== G3BP1, G3BP stress granule assembly factor 1, Equus caballus ==

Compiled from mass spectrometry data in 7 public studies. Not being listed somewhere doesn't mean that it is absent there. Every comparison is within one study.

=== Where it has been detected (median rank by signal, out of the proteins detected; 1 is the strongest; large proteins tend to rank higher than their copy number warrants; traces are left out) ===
* myofibroblasts — rank 160 of 3200 (1 study)
* left ventricle — rank 1000 of 4500 (1 study)
* endometrium — rank 740 of 2000 (1 study)
* superficial digital flexor tendon — rank 1100 of 4600 (1 study)
* right ventricle — rank 1100 of 4600 (1 study)
* common digital extensor tendon — rank 1100 of 3800 (1 study)
* left atrium — rank 1200 of 3500 (2 studies, 1100 to 1300)
* deep digital flexor tendon — rank 1300 of 3900 (1 study)
* right atrium — rank 1600 of 3900 (2 studies, 1100 to 2100)
* articular cartilage — rank 1600 of 3000 (1 study)